**CG1518 (CG1518, isoform A), Drosophila melanogaster**

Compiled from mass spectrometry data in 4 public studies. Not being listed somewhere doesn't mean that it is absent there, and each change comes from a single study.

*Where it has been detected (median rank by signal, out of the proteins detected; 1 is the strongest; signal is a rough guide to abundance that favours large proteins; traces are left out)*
  male accessory gland: #910 of 1600 (1 study)
  S2R+ cells: #1600 of 4200 (1 study)

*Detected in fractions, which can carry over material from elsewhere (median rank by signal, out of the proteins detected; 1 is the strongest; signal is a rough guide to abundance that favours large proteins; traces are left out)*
  S2 cells, lipid droplets: #430 of 4100 (1 study)
  embryo, nucleus: #590 of 3600 (1 study)